Proteasome (Prosome, macropain) 26S subunit, non-ATPase, 14 (PSMD14) in Bos taurus

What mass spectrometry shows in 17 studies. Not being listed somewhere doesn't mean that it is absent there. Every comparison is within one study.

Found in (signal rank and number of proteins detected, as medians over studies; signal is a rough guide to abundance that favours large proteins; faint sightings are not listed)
- anterior pituitary | no. 990 of 3800 (1 study)
- rumen epithelium | no. 910 of 3000 (1 study)
- submandibular gland | no. 940 of 3100 (1 study)
- granulosa cells | no. 1100 of 4100 (1 study)
- arcuate nucleus | no. 1100 of 4300 (1 study)
- myoblasts | no. 1200 of 4800 (1 study)
- MDBK cells | no. 1000 of 3100 (1 study)
- MDBK cells (Bos taurus with Caprine alphaherpesvirus 1) | no. 1000 of 3100 (1 study)
- cumulus cells | no. 940 of 2100 (1 study)
- sperm | no. 900 of 1700 (3 studies, 870 to 1100)
- kidney | no. 1600 of 5200 (1 study)
- blastocyst | no. 1100 of 2200 (2 studies, 940 to 1200)
- testis | no. 1600 of 4400 (1 study)

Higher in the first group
- pregnancy month >7 vs month 1-2, in corpus luteum of German Fleckvieh dairy cows: 1.5-fold (n=8)

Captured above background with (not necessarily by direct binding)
- MCP21 (anti-alpha2) pull-down vs OX8 control antibody pull-down, in immunoprecipitates from bovine testis: 5.6-fold (n=4)
- anti-alpha4s pull-down vs OX8 control antibody pull-down, in immunoprecipitates from bovine testis: 3.6-fold (n=4)